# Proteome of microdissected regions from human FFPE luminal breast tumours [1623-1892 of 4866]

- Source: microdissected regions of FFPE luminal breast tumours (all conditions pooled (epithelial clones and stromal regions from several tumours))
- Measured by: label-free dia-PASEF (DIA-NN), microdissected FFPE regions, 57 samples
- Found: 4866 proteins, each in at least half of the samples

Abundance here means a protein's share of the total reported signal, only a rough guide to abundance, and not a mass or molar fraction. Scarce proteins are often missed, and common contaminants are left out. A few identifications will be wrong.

| rank | gene | accession | name | amount (ppm) |
| --- | --- | --- | --- | --- |
| 1623 | NFIB | O00712 | Nuclear factor 1 B-type | 76 |
| 1624 | ELOC | Q15369 | Elongin-C | 76 |
| 1625 | NUP214 | P35658 | Nuclear pore complex protein Nup214 | 76 |
| 1626 | GRPEL1 | Q9HAV7 | GrpE protein homolog 1, mitochondrial | 76 |
| 1627 | GCLC | P48506 | Glutamate--cysteine ligase catalytic subunit | 75 |
| 1628 | DNAJA2 | O60884 | DnaJ homolog subfamily A member 2 | 75 |
| 1629 | FKBP10 | Q96AY3 | Peptidyl-prolyl cis-trans isomerase FKBP10 | 75 |
| 1630 | MRPL4 | Q9BYD3 | Large ribosomal subunit protein uL4m | 75 |
| 1631 | RPS6KA4 | O75676 | Ribosomal protein S6 kinase alpha-4 | 75 |
| 1632 | UBA7 | P41226 | Ubiquitin-like modifier-activating enzyme 7 | 75 |
| 1633 | SEC14L2 | O76054 | SEC14-like protein 2 | 75 |
| 1634 | CCDC93 | Q567U6 | Coiled-coil domain-containing protein 93 | 75 |
| 1635 | RELA | Q04206 | Transcription factor p65 | 75 |
| 1636 | ERMP1 | Q7Z2K6 | Endoplasmic reticulum metallopeptidase 1 | 75 |
| 1637 | RTF1 | Q92541 | RNA polymerase-associated protein RTF1 homolog | 75 |
| 1638 | WASL | O00401 | Actin nucleation-promoting factor WASL | 75 |
| 1639 | TSG101 | Q99816 | Tumor susceptibility gene 101 protein | 75 |
| 1640 | AP2A1 | O95782 | AP-2 complex subunit alpha-1 | 75 |
| 1641 | ENSA | O43768 | Alpha-endosulfine | 75 |
| 1642 | DPM1 | O60762 | Dolichol-phosphate mannosyltransferase subunit 1 | 75 |
| 1643 | LAMA5 | O15230 | Laminin subunit alpha-5 | 75 |
| 1644 | DOCK8 | Q8NF50 | Dedicator of cytokinesis protein 8 | 75 |
| 1645 | EVPL | Q92817 | Envoplakin | 75 |
| 1646 | NEK9 | Q8TD19 | Serine/threonine-protein kinase Nek9 | 75 |
| 1647 | CCDC22 | O60826 | Coiled-coil domain-containing protein 22 | 75 |
| 1648 | NFKB1 | P19838 | Nuclear factor NF-kappa-B p105 subunit | 75 |
| 1649 | CSDE1 | O75534 | Cold shock domain-containing protein E1 | 75 |
| 1650 | ENY2 | Q9NPA8 | Transcription and mRNA export factor ENY2 | 75 |
| 1651 | AKAP12 | Q02952 | A-kinase anchor protein 12 | 75 |
| 1652 | PITHD1 | Q9GZP4 | PITH domain-containing protein 1 | 74 |
| 1653 | ACADVL | P49748 | Very long-chain specific acyl-CoA dehydrogenase, mitochondrial | 74 |
| 1654 | ENAH | Q8N8S7 | Protein enabled homolog | 74 |
| 1655 | SRP14 | P37108 | Signal recognition particle 14 kDa protein | 74 |
| 1656 | PRKAA1 | Q13131 | 5'-AMP-activated protein kinase catalytic subunit alpha-1 | 74 |
| 1657 | NCBP2 | P52298 | Nuclear cap-binding protein subunit 2 | 74 |
| 1658 | NBN | O60934 | Nibrin | 74 |
| 1659 | GNAQ | P50148 | Guanine nucleotide-binding protein G(q) subunit alpha | 74 |
| 1660 | HMOX2 | P30519 | Heme oxygenase 2 | 74 |
| 1661 | GPD2 | P43304 | Glycerol-3-phosphate dehydrogenase, mitochondrial | 74 |
| 1662 | TRA2A | Q13595 | Transformer-2 protein homolog alpha | 74 |
| 1663 | GRK2 | P25098 | Beta-adrenergic receptor kinase 1 | 74 |
| 1664 | CASP1 | P29466 | Caspase-1 | 74 |
| 1665 | IQGAP2 | Q13576 | Ras GTPase-activating-like protein IQGAP2 | 74 |
| 1666 | PNPO | Q9NVS9 | Pyridoxine-5'-phosphate oxidase | 74 |
| 1667 | CNOT9 | Q92600 | CCR4-NOT transcription complex subunit 9 | 74 |
| 1668 | CDK5RAP3 | Q96JB5 | CDK5 regulatory subunit-associated protein 3 | 74 |
| 1669 | MAVS | Q7Z434 | Mitochondrial antiviral-signaling protein | 74 |
| 1670 | SLC2A1 | P11166 | Solute carrier family 2, facilitated glucose transporter member 1 | 74 |
| 1671 | NUP153 | P49790 | Nuclear pore complex protein Nup153 | 74 |
| 1672 | MVD | P53602 | Diphosphomevalonate decarboxylase | 74 |
| 1673 | PPIH | O43447 | Peptidyl-prolyl cis-trans isomerase H | 74 |
| 1674 | APOC3 | P02656 | Apolipoprotein C-III | 73 |
| 1675 | TTC1 | Q99614 | Tetratricopeptide repeat protein 1 | 73 |
| 1676 | STRAP | Q9Y3F4 | Serine-threonine kinase receptor-associated protein | 73 |
| 1677 | MRPL12 | P52815 | Large ribosomal subunit protein bL12m | 73 |
| 1678 | TP53BP1 | Q12888 | TP53-binding protein 1 | 73 |
| 1679 | CCAR2 | Q8N163 | Cell cycle and apoptosis regulator protein 2 | 73 |
| 1680 | TRIM26 | Q12899 | Tripartite motif-containing protein 26 | 73 |
| 1681 | USP39 | Q53GS9 | Ubiquitin carboxyl-terminal hydrolase 39 | 73 |
| 1682 | UBLCP1 | Q8WVY7 | Ubiquitin-like domain-containing CTD phosphatase 1 | 73 |
| 1683 | SFXN1 | Q9H9B4 | Sideroflexin-1 | 73 |
| 1684 | RAP1GDS1 | P52306 | Rap1 GTPase-GDP dissociation stimulator 1 | 73 |
| 1685 | ZNF638 | Q14966 | Zinc finger protein 638 | 73 |
| 1686 | CAVIN3 | Q969G5 | Caveolae-associated protein 3 | 73 |
| 1687 | TRIP11 | Q15643 | Thyroid receptor-interacting protein 11 | 73 |
| 1688 | GORASP2 | Q9H8Y8 | Golgi reassembly-stacking protein 2 | 73 |
| 1689 | LNPK | Q9C0E8 | Endoplasmic reticulum junction formation protein lunapark | 73 |
| 1690 | LSM14A | Q8ND56 | Protein LSM14 homolog A | 73 |
| 1691 | NDUFV1 | P49821 | NADH dehydrogenase [ubiquinone] flavoprotein 1, mitochondrial | 73 |
| 1692 | C8G | P07360 | Complement component C8 gamma chain | 73 |
| 1693 | ROCK1 | Q13464 | Rho-associated protein kinase 1 | 72 |
| 1694 | AKR7A3 | O95154 | Aldo-keto reductase family 7 member A3 | 72 |
| 1695 | BAZ1B | Q9UIG0 | Tyrosine-protein kinase BAZ1B | 72 |
| 1696 | PPP1R13L | Q8WUF5 | RelA-associated inhibitor | 72 |
| 1697 | TBL2 | Q9Y4P3 | Transducin beta-like protein 2 | 72 |
| 1698 | SEC23B | Q15437 | Protein transport protein Sec23B | 72 |
| 1699 | UBE2D3 | P61077 | Ubiquitin-conjugating enzyme E2 D3 | 72 |
| 1700 | SCFD1 | Q8WVM8 | Sec1 family domain-containing protein 1 | 72 |
| 1701 | PAFAH1B1 | P43034 | Platelet-activating factor acetylhydrolase IB subunit beta | 72 |
| 1702 | ZFR | Q96KR1 | Zinc finger RNA-binding protein | 72 |
| 1703 | PTPN1 | P18031 | Tyrosine-protein phosphatase non-receptor type 1 | 72 |
| 1704 | BAG3 | O95817 | BAG family molecular chaperone regulator 3 | 72 |
| 1705 | SMAP2 | Q8WU79 | Stromal membrane-associated protein 2 | 72 |
| 1706 | STK4 | Q13043 | Serine/threonine-protein kinase 4 | 72 |
| 1707 | VWF | P04275 | von Willebrand factor | 72 |
| 1708 | HIP1R | O75146 | Huntingtin-interacting protein 1-related protein | 72 |
| 1709 | FMOD | Q06828 | Fibromodulin | 71 |
| 1710 | TM9SF2 | Q99805 | Transmembrane 9 superfamily member 2 | 71 |
| 1711 | SLC25A5 | P05141 | ADP/ATP translocase 2 | 71 |
| 1712 | OAT | P04181 | Ornithine aminotransferase, mitochondrial | 71 |
| 1713 | NUDT5 | Q9UKK9 | ADP-sugar pyrophosphatase | 71 |
| 1714 | SHFL | Q9NUL5 | Shiftless antiviral inhibitor of ribosomal frameshifting protein | 71 |
| 1715 | SNRPGP15/SNRPG | A8MWD9 | Putative small nuclear ribonucleoprotein G-like protein 15 | 71 |
| 1716 | PTGFRN | Q9P2B2 | Prostaglandin F2 receptor negative regulator | 71 |
| 1717 | PLEKHO2 | Q8TD55 | Pleckstrin homology domain-containing family O member 2 | 71 |
| 1718 | BLOC1S5 | Q8TDH9 | Biogenesis of lysosome-related organelles complex 1 subunit 5 | 71 |
| 1719 | ASCC3 | Q8N3C0 | Activating signal cointegrator 1 complex subunit 3 | 71 |
| 1720 | CEACAM5 | P06731 | Cell adhesion molecule CEACAM5 | 71 |
| 1721 | PDXK | O00764 | Pyridoxal kinase | 71 |
| 1722 | SVIL | O95425 | Supervillin | 71 |
| 1723 | NIT1 | Q86X76 | Deaminated glutathione amidase | 71 |
| 1724 | ARHGEF12 | Q9NZN5 | Rho guanine nucleotide exchange factor 12 | 71 |
| 1725 | BCKDHA | P12694 | 2-oxoisovalerate dehydrogenase subunit alpha, mitochondrial | 71 |
| 1726 | RBM17 | Q96I25 | Splicing factor 45 | 70 |
| 1727 | CTTNBP2NL | Q9P2B4 | CTTNBP2 N-terminal-like protein | 70 |
| 1728 | IFI35 | P80217 | Interferon-induced 35 kDa protein | 70 |
| 1729 | GNPDA1 | P46926 | Glucosamine-6-phosphate deaminase 1 | 70 |
| 1730 | BCAT2 | O15382 | Branched-chain-amino-acid aminotransferase, mitochondrial | 70 |
| 1731 | SDHA | P31040 | Succinate dehydrogenase [ubiquinone] flavoprotein subunit, mitochondrial | 70 |
| 1732 | MYO18A | Q92614 | Unconventional myosin-XVIIIa | 70 |
| 1733 | SH3GLB2 | Q9NR46 | Endophilin-B2 | 70 |
| 1734 | GLB1 | P16278 | Beta-galactosidase | 70 |
| 1735 | GSTM4 | Q03013 | Glutathione S-transferase Mu 4 | 70 |
| 1736 | ATG7 | O95352 | Ubiquitin-like modifier-activating enzyme ATG7 | 69 |
| 1737 | GBE1 | Q04446 | 1,4-alpha-glucan-branching enzyme | 69 |
| 1738 | METTL3 | Q86U44 | N(6)-adenosine-methyltransferase catalytic subunit METTL3 | 69 |
| 1739 | EMC10 | Q5UCC4 | ER membrane protein complex subunit 10 | 69 |
| 1740 | COG6 | Q9Y2V7 | Conserved oligomeric Golgi complex subunit 6 | 69 |
| 1741 | TP53I11 | O14683 | Tumor protein p53-inducible protein 11 | 69 |
| 1742 | MACROH2A2 | Q9P0M6 | Core histone macro-H2A.2 | 69 |
| 1743 | AP1M1 | Q9BXS5 | AP-1 complex subunit mu-1 | 69 |
| 1744 | PFN2 | P35080 | Profilin-2 | 69 |
| 1745 | RMDN3 | Q96TC7 | Regulator of microtubule dynamics protein 3 | 69 |
| 1746 | MRPS28 | Q9Y2Q9 | Small ribosomal subunit protein bS1m | 69 |
| 1747 | OAS3 | Q9Y6K5 | 2'-5'-oligoadenylate synthase 3 | 69 |
| 1748 | USP14 | P54578 | Ubiquitin carboxyl-terminal hydrolase 14 | 69 |
| 1749 | TAP2 | Q03519 | Antigen peptide transporter 2 | 69 |
| 1750 | LTF | P02788 | Lactotransferrin | 69 |
| 1751 | RAB13 | P51153 | Ras-related protein Rab-13 | 69 |
| 1752 | DPP7 | Q9UHL4 | Dipeptidyl peptidase 2 | 69 |
| 1753 | FOXK1 | P85037 | Forkhead box protein K1 | 69 |
| 1754 | SART1 | O43290 | U4/U6.U5 tri-snRNP-associated protein 1 | 69 |
| 1755 | EVL | Q9UI08 | Ena/VASP-like protein | 69 |
| 1756 | SMARCA4 | P51532 | SWI/SNF-related matrix-associated actin-dependent regulator of chromatin subfamily A member 4 | 69 |
| 1757 | P3H1 | Q32P28 | Prolyl 3-hydroxylase 1 | 68 |
| 1758 | OPLAH | O14841 | 5-oxoprolinase | 68 |
| 1759 | QNG1 | Q5T6V5 | Queuosine 5'-phosphate N-glycosylase/hydrolase | 68 |
| 1760 | RAB11B | Q15907 | Ras-related protein Rab-11B | 68 |
| 1761 | IGF2R | P11717 | Cation-independent mannose-6-phosphate receptor | 68 |
| 1762 | DNAJC9 | Q8WXX5 | DnaJ homolog subfamily C member 9 | 68 |
| 1763 | AGRN | O00468 | Agrin | 68 |
| 1764 | GOLGA5 | Q8TBA6 | Golgin subfamily A member 5 | 68 |
| 1765 | DDX19A | Q9NUU7 | ATP-dependent RNA helicase DDX19A | 68 |
| 1766 | C11orf68 | Q9H3H3 | UPF0696 protein C11orf68 | 68 |
| 1767 | CPOX | P36551 | Oxygen-dependent coproporphyrinogen-III oxidase, mitochondrial | 68 |
| 1768 | LGALS9 | O00182 | Galectin-9 | 68 |
| 1769 | ABCF2 | Q9UG63 | ATP-binding cassette sub-family F member 2 | 68 |
| 1770 | EMC8 | O43402 | ER membrane protein complex subunit 8 | 68 |
| 1771 | ZPR1 | O75312 | Zinc finger protein ZPR1 | 68 |
| 1772 | UBE2K | P61086 | Ubiquitin-conjugating enzyme E2 K | 68 |
| 1773 | IFI16 | Q16666 | Gamma-interferon-inducible protein 16 | 68 |
| 1774 | LAMA3 | Q16787 | Laminin subunit alpha-3 | 68 |
| 1775 | DERPC | P0CG12 | Decreased expression in renal and prostate cancer protein | 68 |
| 1776 | ATP5PF | P18859 | ATP synthase peripheral stalk subunit F6, mitochondrial | 68 |
| 1777 | UBTF | P17480 | Nucleolar transcription factor 1 | 68 |
| 1778 | ARHGAP17 | Q68EM7 | Rho GTPase-activating protein 17 | 68 |
| 1779 | SRPRB | Q9Y5M8 | Signal recognition particle receptor subunit beta | 67 |
| 1780 | TIMM8A | O60220 | Mitochondrial import inner membrane translocase subunit Tim8 A | 67 |
| 1781 | PODN | Q7Z5L7 | Podocan | 67 |
| 1782 | MACROD1 | Q9BQ69 | ADP-ribose glycohydrolase MACROD1 | 67 |
| 1783 | PIKFYVE | Q9Y2I7 | 1-phosphatidylinositol 3-phosphate 5-kinase | 67 |
| 1784 | DYNC1LI1 | Q9Y6G9 | Cytoplasmic dynein 1 light intermediate chain 1 | 67 |
| 1785 | USP9X | Q93008 | Ubiquitin carboxyl-terminal hydrolase 9X | 67 |
| 1786 | HSDL2 | Q6YN16 | Hydroxysteroid dehydrogenase-like protein 2 | 67 |
| 1787 | ARMC10 | Q8N2F6 | Armadillo repeat-containing protein 10 | 67 |
| 1788 | NSUN2 | Q08J23 | RNA cytosine C(5)-methyltransferase NSUN2 | 67 |
| 1789 | PRPF40A | O75400 | Pre-mRNA-processing factor 40 homolog A | 67 |
| 1790 | TCEAL3 | Q969E4 | Transcription elongation factor A protein-like 3 | 67 |
| 1791 | SLC4A1 | P02730 | Band 3 anion transport protein | 67 |
| 1792 | TRIM33 | Q9UPN9 | E3 ubiquitin-protein ligase TRIM33 | 67 |
| 1793 | TBCC | Q15814 | Tubulin-specific chaperone C | 67 |
| 1794 | VAPB | O95292 | Vesicle-associated membrane protein-associated protein B/C | 66 |
| 1795 | RAE1 | P78406 | mRNA export factor RAE1 | 66 |
| 1796 | ADH5 | P11766 | Alcohol dehydrogenase class-3 | 66 |
| 1797 | ERGIC1 | Q969X5 | Endoplasmic reticulum-Golgi intermediate compartment protein 1 | 66 |
| 1798 | THEM6 | Q8WUY1 | Protein THEM6 | 66 |
| 1799 | P4HA1 | P13674 | Prolyl 4-hydroxylase subunit alpha-1 | 66 |
| 1800 | GLG1 | Q92896 | Golgi apparatus protein 1 | 66 |
| 1801 | ASMTL | O95671 | Probable bifunctional dTTP/UTP pyrophosphatase/methyltransferase protein | 66 |
| 1802 | QKI | Q96PU8 | KH domain-containing RNA-binding protein QKI | 66 |
| 1803 | SLC3A2 | P08195 | Amino acid transporter heavy chain SLC3A2 | 66 |
| 1804 | CPSF3 | Q9UKF6 | Cleavage and polyadenylation specificity factor subunit 3 | 66 |
| 1805 | PRPF4 | O43172 | U4/U6 small nuclear ribonucleoprotein Prp4 | 66 |
| 1806 | PRPSAP2 | O60256 | Phosphoribosyl pyrophosphate synthase-associated protein 2 | 66 |
| 1807 | PRPF8 | Q6P2Q9 | Pre-mRNA-processing-splicing factor 8 | 66 |
| 1808 | CMBL | Q96DG6 | Carboxymethylenebutenolidase homolog | 66 |
| 1809 | BRD4 | O60885 | Bromodomain-containing protein 4 | 65 |
| 1810 | SKIC8 | Q9GZS3 | Superkiller complex protein 8 | 65 |
| 1811 | OMD | Q99983 | Osteomodulin | 65 |
| 1812 | RHOT2 | Q8IXI1 | Mitochondrial Rho GTPase 2 | 65 |
| 1813 | RAB5B | P61020 | Ras-related protein Rab-5B | 65 |
| 1814 | SMU1 | Q2TAY7 | WD40 repeat-containing protein SMU1 | 65 |
| 1815 | DLG1 | Q12959 | Disks large homolog 1 | 65 |
| 1816 | MBNL1 | Q9NR56 | Muscleblind-like protein 1 | 65 |
| 1817 | YTHDF3 | Q7Z739 | YTH domain-containing family protein 3 | 65 |
| 1818 | NFYC | Q13952 | Nuclear transcription factor Y subunit gamma | 65 |
| 1819 | PPIL1 | Q9Y3C6 | Peptidyl-prolyl cis-trans isomerase-like 1 | 65 |
| 1820 | MRPL53 | Q96EL3 | Large ribosomal subunit protein mL53 | 65 |
| 1821 | CAMK2D | Q13557 | Calcium/calmodulin-dependent protein kinase type II subunit delta | 65 |
| 1822 | COPS8 | Q99627 | COP9 signalosome complex subunit 8 | 65 |
| 1823 | RAB1B | Q9H0U4 | Ras-related protein Rab-1B | 65 |
| 1824 | PIP4K2C | Q8TBX8 | Phosphatidylinositol 5-phosphate 4-kinase type-2 gamma | 65 |
| 1825 | KLC4 | Q9NSK0 | Kinesin light chain 4 | 65 |
| 1826 | GNA11 | P29992 | Guanine nucleotide-binding protein subunit alpha-11 | 65 |
| 1827 | PKP4 | Q99569 | Plakophilin-4 | 65 |
| 1828 | NDUFB1 | O75438 | NADH dehydrogenase [ubiquinone] 1 beta subcomplex subunit 1 | 65 |
| 1829 | IMPACT | Q9P2X3 | Protein IMPACT | 65 |
| 1830 | HDHD2 | Q9H0R4 | Haloacid dehalogenase-like hydrolase domain-containing protein 2 | 65 |
| 1831 | IBA57 | Q5T440 | Iron-sulfur cluster assembly factor IBA57, mitochondrial | 65 |
| 1832 | NAGA | P17050 | Alpha-N-acetylgalactosaminidase | 64 |
| 1833 | SMARCA2 | P51531 | SWI/SNF-related matrix-associated actin-dependent regulator of chromatin subfamily A member 2 | 64 |
| 1834 | FAM83H | Q6ZRV2 | Protein FAM83H | 64 |
| 1835 | NSL1 | Q96IY1 | Kinetochore-associated protein NSL1 homolog | 64 |
| 1836 | PCOLCE | Q15113 | Procollagen C-endopeptidase enhancer 1 | 64 |
| 1837 | EPB41L3 | Q9Y2J2 | Band 4.1-like protein 3 | 64 |
| 1838 | SAR1B | Q9Y6B6 | Small COPII coat GTPase SAR1B | 64 |
| 1839 | SAFB2 | Q14151 | Scaffold attachment factor B2 | 64 |
| 1840 | MXRA5 | Q9NR99 | Matrix-remodeling-associated protein 5 | 64 |
| 1841 | SUCLA2 | Q9P2R7 | Succinate--CoA ligase [ADP-forming] subunit beta, mitochondrial | 64 |
| 1842 | PFDN1 | O60925 | Prefoldin subunit 1 | 64 |
| 1843 | CAV1 | Q03135 | Caveolin-1 | 64 |
| 1844 | WDR18 | Q9BV38 | WD repeat-containing protein 18 | 64 |
| 1845 | TWF2 | Q6IBS0 | Twinfilin-2 | 64 |
| 1846 | SDHB | P21912 | Succinate dehydrogenase [ubiquinone] iron-sulfur subunit, mitochondrial | 64 |
| 1847 | GATD1 | Q8NB37 | Glutamine amidotransferase-like class 1 domain-containing protein 1 | 64 |
| 1848 | PSMD12 | O00232 | 26S proteasome non-ATPase regulatory subunit 12 | 64 |
| 1849 | TCEAL4 | Q96EI5 | Transcription elongation factor A protein-like 4 | 64 |
| 1850 | PTGR2 | Q8N8N7 | Prostaglandin reductase 2 | 64 |
| 1851 | DBN1 | Q16643 | Drebrin | 64 |
| 1852 | NXN | Q6DKJ4 | Nucleoredoxin | 64 |
| 1853 | WRNIP1 | Q96S55 | ATPase WRNIP1 | 64 |
| 1854 | NDUFV3 | P56181 | NADH dehydrogenase [ubiquinone] flavoprotein 3, mitochondrial | 64 |
| 1855 | SFXN3 | Q9BWM7 | Sideroflexin-3 | 63 |
| 1856 | RAC2 | P15153 | Ras-related C3 botulinum toxin substrate 2 | 63 |
| 1857 | MRPL15 | Q9P015 | Large ribosomal subunit protein uL15m | 63 |
| 1858 | NCKAP1 | Q9Y2A7 | Nck-associated protein 1 | 63 |
| 1859 | RAB3D | O95716 | Ras-related protein Rab-3D | 63 |
| 1860 | PC | P11498 | Pyruvate carboxylase, mitochondrial | 63 |
| 1861 | WIPF2 | Q8TF74 | WAS/WASL-interacting protein family member 2 | 63 |
| 1862 | C4BPA | P04003 | C4b-binding protein alpha chain | 63 |
| 1863 | CA12 | O43570 | Carbonic anhydrase 12 | 63 |
| 1864 | YKT6 | O15498 | Synaptobrevin homolog YKT6 | 63 |
| 1865 | MRPL38 | Q96DV4 | Large ribosomal subunit protein mL38 | 63 |
| 1866 | MNDA | P41218 | Myeloid cell nuclear differentiation antigen | 62 |
| 1867 | SMCHD1 | A6NHR9 | Structural maintenance of chromosomes flexible hinge domain-containing protein 1 | 62 |
| 1868 | RPA1 | P27694 | Replication protein A 70 kDa DNA-binding subunit | 62 |
| 1869 | RBM8A | Q9Y5S9 | RNA-binding protein 8A | 62 |
| 1870 | HAGH | Q16775 | Hydroxyacylglutathione hydrolase, mitochondrial | 62 |
| 1871 | LRRFIP2 | Q9Y608 | Leucine-rich repeat flightless-interacting protein 2 | 62 |
| 1872 | GAR1 | Q9NY12 | H/ACA ribonucleoprotein complex subunit 1 | 62 |
| 1873 | ITGAM | P11215 | Integrin alpha-M | 62 |
| 1874 | MAP2K4 | P45985 | Dual specificity mitogen-activated protein kinase kinase 4 | 62 |
| 1875 | GMPPA | Q96IJ6 | Mannose-1-phosphate guanylyltransferase regulatory subunit alpha | 62 |
| 1876 | CDC73 | Q6P1J9 | Parafibromin | 62 |
| 1877 | ARL6IP4 | Q66PJ3 | ADP-ribosylation factor-like protein 6-interacting protein 4 | 62 |
| 1878 | ACSL3 | O95573 | Fatty acid CoA ligase Acsl3 | 62 |
| 1879 | MRPS6 | P82932 | Small ribosomal subunit protein bS6m | 62 |
| 1880 | FYTTD1 | Q96QD9 | UAP56-interacting factor | 62 |
| 1881 | STRN | O43815 | Striatin | 62 |
| 1882 | CSNK1D | P48730 | Casein kinase I isoform delta | 62 |
| 1883 | TBC1D9B | Q66K14 | TBC1 domain family member 9B | 62 |
| 1884 | PRPF3 | O43395 | U4/U6 small nuclear ribonucleoprotein Prp3 | 62 |
| 1885 | POR | P16435 | NADPH--cytochrome P450 reductase | 62 |
| 1886 | CARHSP1 | Q9Y2V2 | Calcium-regulated heat-stable protein 1 | 62 |
| 1887 | PRKRA | O75569 | Interferon-inducible double-stranded RNA-dependent protein kinase activator A | 62 |
| 1888 | VAC14 | Q08AM6 | Protein VAC14 homolog | 62 |
| 1889 | RAB5A | P20339 | Ras-related protein Rab-5A | 62 |
| 1890 | LXN | Q9BS40 | Latexin | 62 |
| 1891 | ABHD11 | Q8NFV4 | sn-1-specific diacylglycerol lipase ABHD11 | 62 |
| 1892 | SGCD | Q92629 | Delta-sarcoglycan | 62 |